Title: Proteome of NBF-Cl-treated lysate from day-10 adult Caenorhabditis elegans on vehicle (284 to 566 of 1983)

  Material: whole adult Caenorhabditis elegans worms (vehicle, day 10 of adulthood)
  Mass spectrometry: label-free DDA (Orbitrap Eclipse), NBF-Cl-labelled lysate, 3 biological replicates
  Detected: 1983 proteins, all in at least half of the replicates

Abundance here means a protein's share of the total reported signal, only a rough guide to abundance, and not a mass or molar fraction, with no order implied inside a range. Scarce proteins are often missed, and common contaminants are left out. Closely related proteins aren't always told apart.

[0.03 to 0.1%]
Acyl-CoA-binding protein homolog 1 (acbp-1); Medium-chain specific acyl-CoA dehydrogenase, mitochondrial (acdh-7); Adenosine kinase (adk-1); Putative aldehyde dehydrogenase family 7 member A1 homolog (alh-9); PDZ and LIM domain protein Zasp (alp-1); ATP synthase F(0) complex subunit B1, mitochondrial (asb-1); Peptidase A1 domain-containing protein (asp-5); AT hook Transcription Factor family (attf-2); Putative endoplasmic reticulum metallopeptidase 1-A (B0495.7); 2-oxoisovalerate dehydrogenase subunit beta, mitochondrial (bckd-1b); Lipoprotein (C01G6.3); DeHydrogenases, Short chain (C30G12.2); alanine transaminase (C32F10.8); Chitin-binding type-2 domain-containing protein (C39D10.7); DUF19 domain-containing protein (C46C2.5); C-CAP/cofactor C-like domain-containing protein (cas-1); Caveolin-1 (cav-1); Chitin-binding domain protein cbd-1 (cbd-1).
Conserved Cysteine/Glycine domain protein (ccg-1); T-complex protein 1 subunit alpha (cct-1); T-complex protein 1 subunit beta (cct-2); T-complex protein 1 subunit gamma (cct-3); T-complex protein 1 subunit delta (cct-4); T-complex protein 1 subunit epsilon (cct-5); T-complex protein 1 subunit theta (cct-8); Xaa-Pro dipeptidase (CELE_K12C11.1); Acetyl-CoA C-acetyltransferase (CELE_T02G5.7); BTB domain-containing protein (CELE_T05E12.3); VWFA domain-containing protein (CELE_T19D12.4); HotDog ACOT-type domain-containing protein (CELE_T22B7.7); Aggrecan core protein (CELE_T23E7.2); Uncharacterized protein (CELE_W01F3.2); Peptidase M24 domain-containing protein (CELE_W08E12.7); arginine kinase (CELE_W10C8.5); DUF4440 domain-containing protein (CELE_Y105C5B.5); Phosphatidylethanolamine-binding protein (CELE_Y69E1A.5).
CUE domain-containing protein (CELE_Y71F9AL.9); CSD domain-containing protein (cey-3); C-type lectin domain-containing protein (clec-266); C-type lectin domain-containing protein 87 (clec-87); Cytochrome c oxidase subunit 4 (cox-4); Calponin-homology (CH) domain-containing protein (cpn-4); Calsequestrin (csq-1); Piwi domain-containing protein (csr-1); Peptidyl-prolyl cis-trans isomerase 1 (cyn-1); Peptidyl-prolyl cis-trans isomerase 3 (cyn-3); Vinculin (deb-1); SCP2 domain-containing protein (dhs-28); Glutathione-independent glyoxalase DJR-1.1 (djr-1.1); Dihydrolipoyl dehydrogenase, mitochondrial (dld-1); DnaJ homolog subfamily B member 13 (dnj-13); glutamate--tRNA ligase (ears-1); Sodium/potassium-transporting ATPase subunit alpha (eat-6); Calponin homology domain-containing protein (ebp-2).
Probable elongation factor 1-beta/1-delta 2 (eef-1B.2); Endoplasmin homolog (enpl-1); Laminin-like protein epi-1 (epi-1); Electron transfer flavoprotein subunit beta (etfb-1); Adenylate kinase isoenzyme 1 (F38B2.4); Phosphatidylethanolamine-binding protein homolog F40A3.3 (F40A3.3); MICOS complex subunit Mic10 (F54A3.5); Fructose-1,6-bisphosphatase isozyme 2 (fbp-1); peptidylprolyl isomerase (fkb-2); Calponin-homology (CH) domain-containing protein (fln-2); Probable H/ACA ribonucleoprotein complex subunit 1-like protein (garr-1); Glutaredoxin-1 (glrx-10); Glutathione reductase, mitochondrial (gsr-1); Probable glutathione S-transferase 7 (gst-7); Probable 4-aminobutyrate aminotransferase, mitochondrial (gta-1); Probable 3-ketoacyl-CoA thiolase (hadb-1); Spliceosome RNA helicase DDX39B homolog (hel-1); Histone H2A (his-3).
Hydroxyacid-oxoacid transhydrogenase, mitochondrial (hphd-1); C-type LECtin (hrg-11.2); C-type LECtin (hrg-11.3); Heterogeneous nuclear ribonucleoprotein A1 (hrpa-1); RRM domain-containing protein (hrpr-1); Heat shock protein 110 (hsp-110); Heat shock protein Hsp-12.2 (hsp-12.2); SHSP domain-containing protein (hsp-17); SHSP domain-containing protein (hsp-43); Histone H2A.V (htz-1); Intermediate filament protein ifa-4 (ifa-4); Eukaryotic translation initiation factor 5A-2 (iff-2); Importin subunit alpha-3 (ima-3); Importin N-terminal domain-containing protein (imb-3); 2,3-bisphosphoglycerate-independent phosphoglycerate mutase (ipgm-1); Protein irg-7 (irg-7); Lysine--tRNA ligase (kars-1); Kettin homolog (ketn-1).
Laminin subunit beta-1 (lam-1); Putative aminopeptidase W07G4.4 (lap-2); Cytosolic fatty-acid binding proteins domain-containing protein (lbp-3); Galectin (lec-1); Fibronectin type-III domain-containing protein (let-805); legumain (lgmn-1); LAMP family protein lmp-1 (lmp-1); NADH dehydrogenase [ubiquinone] iron-sulfur protein 4, mitochondrial (lpd-5); HTH cro/C1-type domain-containing protein (mbf-1); CUB-like domain-containing protein (mbug-1); Methylmalonyl-CoA epimerase, mitochondrial (mce-1); Papilin (mig-6); Myosin regulatory light chain 1 (mlc-1); Myosin regulatory light chain (mlc-4); Troponin T (mup-2); Transmembrane matrix receptor MUP-4 (mup-4); Myosin-1 (myo-1); Asparagine--tRNA ligase, cytoplasmic (nars-1).
Zinc metalloproteinase nas-11 (nas-11); Probable NADH dehydrogenase [ubiquinone] 1 alpha subcomplex subunit 5 (ndua-5); NADH dehydrogenase [ubiquinone] 1 alpha subcomplex subunit 7 (ndua-7); NADH dehydrogenase [ubiquinone] 1 beta subcomplex subunit 6 (ndub-6); NADH dehydrogenase [ubiquinone] 1 beta subcomplex subunit 7 (ndub-7); NADH dehydrogenase [ubiquinone] iron-sulfur protein 5 (nduf-5); Nucleolar protein 56 (nol-56); Nop domain-containing protein (nol-58); Nuclear Pore complex Protein (npp-9); Na(+)/H(+) exchange regulatory cofactor-like protein nrfl-1 (nrfl-1); Nucleolin homolog 1 (nucl-1); Nuclear migration protein nudC (nud-1); NADH-ubiquinone oxidoreductase 75 kDa subunit, mitochondrial (nuo-5); Probable ornithine aminotransferase, mitochondrial (oatr-1); Obg-like ATPase 1 (ola-1); Probable serine/threonine-protein phosphatase PP2A regulatory subunit (paa-1); Proteasome subunit alpha type-2 (pas-2); Proteasome subunit alpha type-5 (pas-5).
Proteasome subunit alpha type-1 (pas-6); Proteasome subunit alpha type-3 (pas-7); Protein pat-12 (pat-12); Propionyl-CoA carboxylase alpha chain, mitochondrial (pcca-1); Phosphoenolpyruvate carboxykinase [GTP] (pck-1); Guanyl-specific ribonuclease pgl-3 (pgl-3); phosphoglucomutase (alpha-D-glucose-1,6-bisphosphate-dependent) (pgm-1); Phosphoacetylglucosamine mutase (pgm-3); Mitochondrial prohibitin complex protein 1 (phb-1); D-3-phosphoglycerate dehydrogenase (phdh-1); Perilipin-1 homolog (plin-1); Transcriptional activator plp-1 (plp-1); Pleiotropic regulator 1 (plrg-1); Phosphoethanolamine N-methyltransferase 2 (pmt-2); Zasp-like motif domain-containing protein (pqn-22); DUF1080 domain-containing protein (pqn-52); Prion-like (glutamine/asparagine-rich) domain bearing protein pqn-59 (pqn-59); Up-regulated in Daf-2 domain-containing protein (pud-1.2).
Pyruvate carboxylase 1 (pyc-1); Alpha-1,4 glucan phosphorylase (pygl-1); Pyruvate kinase (pyk-1); Probable glutamine--tRNA ligase (qars-1); UV excision repair protein RAD23 (rad-23); GTP-binding nuclear protein ran-1 (ran-1); Dolichyl-diphosphooligosaccharide--protein glycosyltransferase subunit 1 (ribo-1); UTP--glucose-1-phosphate uridylyltransferase (rml-1); RNA-binding protein rnp-4 (rnp-4); Large ribosomal subunit protein uL23A (rpl-23A.1); Large ribosomal subunit protein eL33 (rpl-35A); Large ribosomal subunit protein eL42 (rpl-36A); Large ribosomal subunit protein P2 (rplp-2.2); 26S proteasome non-ATPase regulatory subunit 2 (rpn-1); 26S proteasome non-ATPase regulatory subunit 3 (rpn-3); 26S proteasome non-ATPase regulatory subunit 6 (rpn-7); 26S proteasome non-ATPase regulatory subunit 7 (rpn-8); Small ribosomal subunit protein uS5 (rps-2).
Probable 26S proteasome regulatory subunit 4 (rpt-2); Probable 26S proteasome regulatory subunit 10B (rpt-4); 26S protease regulatory subunit 6A (rpt-5); Probable serine--tRNA ligase, cytoplasmic (sars-1); Calcium-transporting ATPase (sca-1); Succinate dehydrogenase [ubiquinone] iron-sulfur subunit, mitochondrial (sdhb-1); SGTA homodimerisation domain-containing protein (sgt-1); Peroxidase skpo-1 (skpo-1); Small ubiquitin-related modifier (smo-1); Small nuclear ribonucleoprotein Sm D3 (snr-1); Probable small nuclear ribonucleoprotein Sm D1 (snr-3); Probable small nuclear ribonucleoprotein E (snr-6); Superoxide dismutase [Cu-Zn] (sod-1); Signal peptidase complex subunit 3 (spcs-3); RRM domain-containing protein (sqd-1); SXP/RAL-2 family protein Ani s 5-like cation-binding domain-containing protein (srlf-31); Serine or cysteine protease inhibitor (srp-7); Succinate--CoA ligase [ADP-forming] subunit beta, mitochondrial (suca-1).
Succinate--CoA ligase [ADP/GDP-forming] subunit alpha, mitochondrial (sucl-1); Succinate--CoA ligase [ADP/GDP-forming] subunit alpha, mitochondrial (sucl-2); Acidic leucine-rich nuclear phosphoprotein 32-related protein 2 (T19H12.2); Putative metalloproteinase inhibitor tag-225 (tag-225); Tubulin alpha chain (tba-1); Tyramine beta-hydroxylase (tbh-1); Ribosome-binding protein 1 (tcc-1); Translocon-associated protein subunit alpha (trap-1); Transthyretin-like family protein (ttr-47); Transthyretin-like family protein (ttr-59); Elongation factor Tu, mitochondrial (tufm-1); E1 ubiquitin-activating enzyme (uba-1); UBX domain-containing protein 6 (ubxn-6); Uterine Lumin Expressed/locailized (ule-3); Uterine Lumin Expressed/locailized (ule-5); Muscle M-line assembly protein unc-89 (unc-89); Nesprin-1 (vab-10); V-type proton ATPase subunit D (vha-14).
V-type proton ATPase subunit S1 (vha-19); Probable arginine kinase ZC434.8 (ZC434.8).

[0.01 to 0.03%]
Aminopeptidase-like protein AC3.5 (AC3.5); Very long-chain specific acyl-CoA dehydrogenase, mitochondrial (acdh-12); A-to-I RNA editing regulator adr-1 (adr-1); Aminopeptidase (anp-1); ATPase family AAA domain-containing protein 3 (atad-3); Transposase (B0513.4); Probable succinyl-CoA:3-ketoacid coenzyme A transferase, mitochondrial (C05C10.3); Uncharacterized protein (C18B2.3); Uncharacterized protein C44B7.5 (C44B7.5); Cullin-associated NEDD8-dissociated protein 1 (cand-1); Transitional endoplasmic reticulum ATPase homolog 2 (cdc-48.2); PLD phosphodiesterase domain-containing protein (CELE_E04F6.4); Cytochrome c oxidase subunit 4 (CELE_F36A2.7).
EGF-like domain-containing protein (CELE_R09H10.5); Uncharacterized protein (CELE_T09B4.5); MIF4G domain-containing protein (CELE_Y43F8B.1); DeHydrogenases, Short chain (CELE_Y47G6A.22); SAP domain-containing protein (CELE_Y53G8AR.6); Slit-like 3 protein (CELE_Y53H1B.2); hydroxymethylglutaryl-CoA lyase (CELE_Y71G12B.10); Uncharacterized protein (CELE_ZK1058.9); Calponin homology domain-containing protein (chdp-1); C-type lectin domain-containing protein (clec-65); Cytochrome c oxidase subunit 5A, mitochondrial (cox-5A); Aspartyl aminopeptidase (dnpp-1); Downstream Of DAF-16 (Regulated by DAF-16) (dod-23).
acylaminoacyl-peptidase (dpf-5); Moesin/ezrin/radixin homolog 1 (erm-1); GST N-terminal domain-containing protein (faxc-1); Glutaredoxin domain-containing protein (glrx-21); GMP reductase (gmpr-1); G protein gamma domain-containing protein (gpc-2); Glucose-6-phosphate isomerase (gpi-1); Glutathione S-transferase P (gst-1); 3-hydroxyisobutyryl-CoA hydrolase, mitochondrial (hach-1); Probable isocitrate dehydrogenase [NAD] subunit alpha, mitochondrial (idha-1); Eukaryotic translation initiation factor 4E-3 (ife-3); ATP-dependent RNA helicase laf-1 (laf-1); Adenylate kinase (let-754).
Lysosome-Related Organelle protein (lro-1); Methylcrotonoyl-CoA carboxylase subunit alpha, mitochondrial (mccc-1); Zinc metalloproteinase nas-20 (nas-20); NADH dehydrogenase [ubiquinone] 1 alpha subcomplex subunit 8 (ndua-8); NADH dehydrogenase [ubiquinone] 1 beta subcomplex subunit 11, mitochondrial (ndub-11); Complex I-B14.7 (nduf-11); NADH dehydrogenase [ubiquinone] 1 alpha subcomplex subunit 9, mitochondrial (nduf-9); Myosin-11 (nmy-2); NADH dehydrogenase [ubiquinone] iron-sulfur protein 3, mitochondrial (nuo-2); 2-oxoglutarate dehydrogenase, mitochondrial (ogdh-1); EF-hand domain-containing protein (pat-10); 6-phosphofructo-2-kinase domain-containing protein (pfkb-1.1); MATH domain-containing protein (pqn-87).
Pre-mRNA-processing factor 19 (prp-19); RAB family (rab-1); Regulator of chromosome condensation (ran-3); Replication protein A C-terminal domain-containing protein (rpa-2); Large ribosomal subunit protein uL16 (rpl-10L); Large ribosomal subunit protein uL29 (rpl-35); 26S proteasome non-ATPase regulatory subunit 14 (rpn-11); 26S proteasome non-ATPase regulatory subunit 13 (rpn-9); Small ribosomal subunit protein eS27 (rps-27); Probable 26S proteasome regulatory subunit 6B (rpt-3); 26S proteasome regulatory subunit 8 (rpt-6); Succinate dehydrogenase [ubiquinone] flavoprotein subunit, mitochondrial (sdha-1); Superoxide dismutase [Mn] 1, mitochondrial (sod-2).
UDP-glucose 6-dehydrogenase (sqv-4); threonine--tRNA ligase (tars-1); Tripeptidyl-peptidase 2 (tpp-2); Tubulin polymerization-promoting protein homolog (tppp-1); TPX2 domain-containing protein (tpxl-1); TransThyretin-Related family domain (ttr-24); Transthyretin-like family protein (ttr-6); Ubiquitin-conjugating enzyme E2 13 (ubc-13); UBX domain-containing protein 1 (ubxn-1); Peptidase M16 N-terminal domain-containing protein (ucr-2.2); Ubiquitin-fold modifier 1 (ufm-1); Ras-related protein Rab-2 (unc-108); Kinesin heavy chain (unc-116).
Beta-ureidopropionase (upb-1); V-type proton ATPase 116 kDa subunit a 2 (vha-5); Putative guanine nucleotide exchange factor MSS4 homolog (Y62E10A.11); Zwei Ig domain protein zig-7 (zig-7); Probable adenylate kinase isoenzyme ZK673.2 (ZK673.2).